Title: Homo sapiens SPTBN2 (Spectrin beta chain, non-erythrocytic 2) (entries 1 to 228 of 684)

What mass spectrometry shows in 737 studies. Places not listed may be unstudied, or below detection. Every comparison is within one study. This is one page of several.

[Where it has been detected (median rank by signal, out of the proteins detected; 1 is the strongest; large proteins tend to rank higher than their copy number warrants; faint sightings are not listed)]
premotor cortex  no. 21 of 3700 (1 study)
CA1 region of hippocampus  no. 56 of 5300 (1 study)
iPSC-derived neural cells  no. 88 of 8300 (1 study)
perirhinal cortex  no. 81 of 4900 (1 study)
entorhinal cortex  no. 85 of 4800 (1 study)
small airway  no. 74 of 2600 (1 study)
iPSC-derived neuronal cells  no. 130 of 7600 (1 study)
hippocampal graft (Homo sapiens with Mus musculus)  no. 150 of 7600 (1 study)
alveoli  no. 79 of 1400 (1 study)
organotypic epidermis  no. 200 of 6700 (1 study)
hippocampus  no. 160 of 4100 (4 studies, 64 to 320)
urothelial tumoroids  no. 160 of 3800 (1 study)
Purkinje cells  no. 170 of 3400 (1 study)
pelvis bone marrow  no. 220 of 5500 (1 study)
MCF7 and T47D cells  no. 300 of 7400 (1 study)
iPSC-derived retinal pigment epithelium  no. 310 of 7600 (1 study)
epithelium overlying fibroblastic foci  no. 180 of 2500 (1 study)
cortical organoids  no. 280 of 4900 (4 studies, 160 to 1100)
WaGa cells (Homo sapiens with Merkel cell polyomavirus)  no. 260 of 4200 (1 study)
honeycomb cyst airway  no. 250 of 3500 (1 study)
urothelial tumor cells  no. 280 of 3700 (1 study)
meninges  no. 230 of 2400 (1 study)
pluripotent stem cell-derived neurons  no. 300 of 4100 (1 study)
COR-L24 cells  no. 460 of 8500 (1 study)
UT-7 cells  no. 380 of 5900 (1 study)
retinal pigment epithelium  no. 420 of 7100 (1 study)
NB1 cells  no. 460 of 8300 (2 studies, 300 to 620)
vertebra  no. 380 of 5700 (1 study)
cerebral cortex  no. 350 of 4600 (6 studies, 27 to 640)
GSC456 glioblastoma stem cells  no. 440 of 7000 (1 study)
luminal progenitor cells  no. 400 of 5800 (1 study)
temporal cortex  no. 370 of 4800 (2 studies, 240 to 500)
kidney tubulointerstitium  no. 440 of 6800 (1 study)
melanoma  no. 470 of 7300 (1 study)
skull  no. 400 of 5100 (1 study)
K029A cells  no. 450 of 6600 (1 study)
fibroblastic foci  no. 290 of 2700 (1 study)
cerebellum  no. 360 of 3700 (5 studies, 34 to 440)
D283 Med cells  no. 590 of 9600 (1 study)
embryoid bodies  no. 520 of 7200 (1 study)
white matter  no. 270 of 2000 (6 studies, 46 to 610)
KBM-7 cells  no. 550 of 7500 (1 study)
JJN-3 cells  no. 590 of 8400 (1 study)
SNU-C5 cells (Homo sapiens with Escherichia coli)  no. 610 of 9100 (1 study)
VM-Cub-1 cells  no. 320 of 2400 (1 study)
SNU-C5 cells  no. 590 of 8000 (1 study)
MAST109 cells  no. 640 of 8700 (1 study)
high-grade glioma  no. 460 of 4600 (1 study)
Mast97 cells  no. 650 of 8700 (1 study)
LNCaP AI cells  no. 580 of 6700 (1 study)
dorsolateral prefrontal cortex  no. 380 of 2800 (1 study)
BT-20 cells  no. 660 of 8100 (1 study)
PeTa cells  no. 440 of 3700 (1 study)
cerebellar cortex  no. 290 of 1500 (1 study)
NCI-H1568 cells  no. 640 of 7200 (1 study)
motor cortex  no. 430 of 3000 (1 study)
midbrain organoids  no. 520 of 4400 (2 studies, 390 to 660)
SW1990 cells  no. 670 of 7000 (1 study)
stratum corneum  no. 480 of 3500 (1 study)
pelvis  no. 600 of 5400 (1 study)
RERF-LC-KJ cells  no. 470 of 3300 (1 study)
cardiac organoids  no. 660 of 6600 (1 study)
renal proximal tubular epithelial cells  no. 710 of 7500 (1 study)
MKL-1 cells (Homo sapiens with Merkel cell polyomavirus)  no. 520 of 3900 (1 study)
hepatocytes  no. 500 of 3500 (7 studies, 450 to 1400)
brain  no. 560 of 4300 (6 studies, 52 to 1300)
kidney tubular epithelial cells  no. 820 of 9200 (1 study)
GP2d cells  no. 720 of 6700 (1 study)
retina  no. 560 of 4100 (2 studies, 280 to 840)
frontal cortex  no. 520 of 3500 (6 studies, 77 to 1400)
renal proximal tubular epithelial cells (Homo sapiens with BK polyomavirus)  no. 760 of 7500 (1 study)
mammary xenograft tumor (Homo sapiens with Mus musculus)  no. 800 of 8100 (1 study)
temporal lobe  no. 550 of 3800 (1 study)
frontal lobe  no. 490 of 3000 (1 study)
CHP-212 cells  no. 390 of 1900 (1 study)
KCNR cells  no. 840 of 8700 (1 study)
prefrontal cortex  no. 370 of 1600 (3 studies, 88 to 750)
occipital cortex  no. 560 of 3800 (1 study)
KYSE-270 cells  no. 840 of 8300 (1 study)
esophageal epithelium  no. 460 of 2500 (1 study)
induced neurons  no. 730 of 5900 (5 studies, 260 to 1300)
vertebra bone marrow  no. 710 of 5400 (1 study)
skin  no. 480 of 2400 (12 studies, middle half 260 to 630)
esophagus  no. 510 of 2800 (6 studies, 150 to 1600)
kidney cortex  no. 660 of 4600 (2 studies, 390 to 940)
OVCAR-3 cells  no. 910 of 8700 (2 studies, 610 to 1200)
epidermis  no. 430 of 1900 (5 studies, 29 to 580)
prostate tumor xenograft  no. 390 of 1500 (1 study)
VCaP cells  no. 790 of 6300 (2 studies, 210 to 1400)
bronchial epithelial cells (Homo sapiens with Severe acute respiratory syndrome-related coronavirus)  no. 750 of 5400 (1 study)
nasal epithelium ALI culture (Homo sapiens with Severe acute respiratory syndrome coronavirus 2)  no. 670 of 4300 (1 study)
nasal epithelium ALI culture  no. 670 of 4300 (1 study)
metastatic pancreatic ductal adenocarcinoma tumor  no. 860 of 7000 (1 study)
SU.86.86 cells  no. 920 of 7900 (1 study)
TT cells  no. 930 of 8100 (1 study)
parietal cortex  no. 640 of 3700 (1 study)
HEK293T cells (Homo sapiens with Human immunodeficiency virus 1)  no. 320 of 890 (1 study)
SK-N-BE(2) cells (Homo sapiens with Human alphaherpesvirus 3)  no. 810 of 5600 (1 study)
skin organoid epidermis  no. 910 of 7100 (1 study)
RT-112 cells  no. 550 of 2600 (1 study)
kidney tubules  no. 780 of 5000 (1 study)
HT-1080 cells  no. 870 of 6200 (4 studies, 130 to 2000)
urothelial cells (Homo sapiens with BK polyomavirus)  no. 960 of 7500 (1 study)
Ewing sarcoma xenograft tumors (Homo sapiens with Mus musculus)  no. 840 of 5600 (1 study)
bronchial epithelial cells (Homo sapiens with Severe acute respiratory syndrome coronavirus 2)  no. 820 of 5400 (1 study)
MDA-MB-468 cells  no. 840 of 5600 (5 studies, 420 to 1800)
SW480 and SW620 cells  no. 680 of 3700 (1 study)
medulloblastoma tumor  no. 1000 of 8300 (1 study)
HEK293T cells (Homo sapiens with Severe acute respiratory syndrome coronavirus 2)  no. 850 of 5200 (1 study)
BT-474 cells  no. 900 of 5800 (4 studies, 500 to 1000)
iPSC-derived midbrain progenitor cells  no. 980 of 6700 (1 study)
HT-29 cells  no. 1100 of 9100 (3 studies, 970 to 3400)
urothelial cells  no. 1000 of 7500 (1 study)
SEM cells  no. 1100 of 8100 (1 study)
SK-BR-3 cells  no. 920 of 5600 (3 studies, 600 to 1500)
BE(2)-C cells  no. 920 of 5400 (2 studies, 690 to 1100)
SH-SY5Y cells  no. 1100 of 7300 (14 studies, middle half 740 to 2000)
skull bone marrow  no. 830 of 4300 (1 study)
middle temporal gyrus  no. 720 of 3200 (1 study)
sensorimotor cortex  no. 720 of 3200 (1 study)
embryonic stem cells  no. 1200 of 8000 (4 studies, 720 to 1900)
craniopharyngioma  no. 790 of 3600 (1 study)
medulloblastoma  no. 1200 of 7700 (2 studies, 1000 to 1300)
brain parenchyma  no. 320 of 570 (1 study)
differentiated neural progenitor cells  no. 1000 of 5900 (1 study)
iPSC-derived neurons  no. 1100 of 6900 (5 studies, 100 to 1500)
lens  no. 410 of 880 (2 studies, 380 to 440)
HaCaT cells  no. 1300 of 8400 (3 studies, 1200 to 1600)
tumor  no. 1100 of 6200 (1 study)
lung  no. 1200 of 6700 (4 studies, 730 to 3200)
T47D cells  no. 990 of 4800 (7 studies, 140 to 1800)
pancreatic neuroendocrine neoplasm  no. 1200 of 7000 (1 study)
cancer cell lines  no. 1200 of 6900 (2 studies, 660 to 1700)
hCMEC/D3 cells  no. 830 of 3200 (1 study)
urinary bladder  no. 990 of 4600 (1 study)
medulla oblongata  no. 790 of 2900 (1 study)
exocrine pancreas  no. 1100 of 5800 (2 studies, 820 to 1400)
LNCaP cells  no. 1000 of 5000 (8 studies, middle half 380 to 1900)
OCI-Ly1 cells  no. 1300 of 7900 (1 study)
amygdala  no. 610 of 1700 (1 study)
Merkel cell carcinoma xenograft tumor (Homo sapiens with Mus musculus)  no. 1500 of 11000 (1 study)
substantia nigra  no. 1000 of 4800 (3 studies, 460 to 1200)
dentate gyrus  no. 1000 of 4900 (1 study)
liver spheroids  no. 1200 of 5900 (1 study)
BxPC-3 cells  no. 880 of 3400 (2 studies)
NCI-H292 cells  no. 1200 of 6000 (1 study)
HaCaT cells (Homo sapiens with Human alphaherpesvirus 1)  no. 1200 of 5800 (1 study)
HEK293T cells (Homo sapiens with Human immunodeficiency virus 2)  no. 450 of 810 (1 study)
NIH:OVCAR-3 cells  no. 1100 of 4900 (1 study)
bronchial epithelial cells  no. 1100 of 4600 (2 studies, 800 to 1300)
LUHMES cells  no. 1100 of 4700 (2 studies, 450 to 1700)
hepatic progenitor cells  no. 930 of 3400 (1 study)
epidermis of skin equivalent  no. 970 of 3700 (1 study)
cortical plate  no. 820 of 2600 (1 study)
DLD-1 cells  no. 1400 of 7800 (4 studies, 1000 to 4300)
UPMD2 cells  no. 920 of 3200 (1 study)
EBC-1 cells  no. 1400 of 7100 (1 study)
skin dermal-epidermal junction  no. 500 of 920 (1 study)
tubulointerstitium  no. 590 of 1300 (1 study)
RKO cells  no. 1300 of 5900 (7 studies, 360 to 1800)
sperm  no. 1200 of 5000 (5 studies, 680 to 2800)
cultured breast cell line  no. 1400 of 6900 (1 study)
A549 cells  no. 1500 of 7300 (8 studies, middle half 740 to 2700)
tear fluid  no. 940 of 3100 (4 studies, 700 to 1500)
NBL-S cells  no. 1100 of 3900 (1 study)
gastric cancer cell lines  no. 1500 of 7500 (1 study)
saliva  no. 600 of 1200 (1 study)
cerebral organoids  no. 1400 of 6100 (7 studies, 1000 to 2900)
N/TERT-1 keratinocytes  no. 1500 of 6900 (1 study)
MCF-7 cells  no. 1200 of 4800 (28 studies, middle half 610 to 1700)
olfactory bulb  no. 980 of 3000 (2 studies, 380 to 1600)
OVCAR-8 cells  no. 1400 of 6000 (1 study)
iPSC-derived cortical neurons  no. 1300 of 5500 (2 studies, 270 to 2400)
liver  no. 1200 of 4700 (19 studies, middle half 940 to 1600)
induced hepatocytes  no. 1400 of 5900 (1 study)
MCF10A cells  no. 1500 of 6800 (6 studies, 960 to 2100)
ABC-1 cells  no. 1100 of 3300 (1 study)
neurons  no. 1400 of 5800 (1 study)
aortic smooth muscle cells  no. 1300 of 5300 (1 study)
uterine fluid  no. 920 of 2400 (1 study)
LS180 cells  no. 2000 of 11000 (1 study)
stem cell-derived cerebral organoids  no. 1400 of 5600 (1 study)
HPAC cells  no. 1200 of 4100 (2 studies, 1100 to 1300)
MCF7-TR cells  no. 680 of 1300 (1 study)
intermediate monocytes  no. 1200 of 4100 (1 study)
kidney  no. 1100 of 3600 (6 studies, 410 to 2200)
prostate cancer organoids  no. 1600 of 7100 (1 study)
breast tumor  no. 1300 of 4400 (6 studies, 480 to 2800)
double-positive cells  no. 1500 of 5800 (1 study)
gingiva  no. 750 of 1400 (1 study)
pancreatic tumor epithelium  no. 1100 of 3200 (1 study)
RPMI-8226 cells  no. 1600 of 6200 (2 studies, 1400 to 1700)
iPSC-derived astrocytes  no. 1600 of 6800 (3 studies, 920 to 3800)
pancreatic islets  no. 1500 of 5800 (2 studies, 940 to 2100)
prostate tumor orthograft (Homo sapiens with Mus musculus)  no. 1100 of 3000 (1 study)
LM3 cells  no. 1400 of 5300 (1 study)
RS4;11 cells  no. 1500 of 5800 (1 study)
BT-549 cells  no. 1600 of 6100 (2 studies, 970 to 2200)
fibroblasts (Homo sapiens with Human betaherpesvirus 5)  no. 1700 of 6900 (1 study)
metastatic tumor  no. 920 of 2100 (1 study)
Ishikawa cells  no. 1500 of 5400 (2 studies, 630 to 2400)
T-ALL cells  no. 1800 of 7500 (1 study)
ovarian tumor  no. 1800 of 7300 (3 studies, 920 to 2600)
breast  no. 1700 of 6600 (2 studies, 1000 to 2400)
PC-3 cells  no. 1800 of 6900 (7 studies, 87 to 4500)
oral squamous cell carcinoma  no. 1500 of 4600 (1 study)
iPS cells  no. 1800 of 7100 (2 studies, 1100 to 2600)
sputum  no. 940 of 1800 (1 study)
Huh7 cells (Homo sapiens with MERS coronavirus)  no. 1800 of 6900 (1 study)
A673 cells  no. 1800 of 6300 (1 study)
fibroblasts (Homo sapiens with human cytomegalovirus)  no. 1800 of 6600 (1 study)
NALM-6 cells  no. 2000 of 8100 (1 study)
HFFF-TERT fibroblasts  no. 1900 of 6900 (2 studies, 1500 to 2200)
SW620 cells  no. 1800 of 6700 (4 studies, 820 to 3300)
293T cells  no. 2000 of 7600 (1 study)
pancreas  no. 1700 of 5400 (4 studies, 1100 to 3700)
HUVEC  no. 2200 of 8900 (2 studies, 1100 to 3200)
OVSAHO cells  no. 1600 of 5000 (1 study)
glioblastoma cells  no. 1600 of 5000 (4 studies, 1000 to 5000)
exocrine pancreas parenchyma  no. 1800 of 5900 (1 study)
hepatocyte spheroids  no. 1400 of 3700 (1 study)
HFFF-TERT fibroblasts (Homo sapiens with Vaccinia virus)  no. 1900 of 6900 (2 studies, 1600 to 2300)
ocular surface  no. 930 of 1600 (1 study)
22Rv1 cells  no. 1800 of 6000 (4 studies, 1100 to 3200)
Huh7 cells (Homo sapiens with Severe acute respiratory syndrome coronavirus 2)  no. 2000 of 7600 (1 study)
glioblastoma tumor  no. 1300 of 3100 (1 study)
A549 cells (Homo sapiens with Influenza A virus)  no. 2200 of 8800 (2 studies, 2000 to 2400)
ovary  no. 1100 of 2300 (1 study)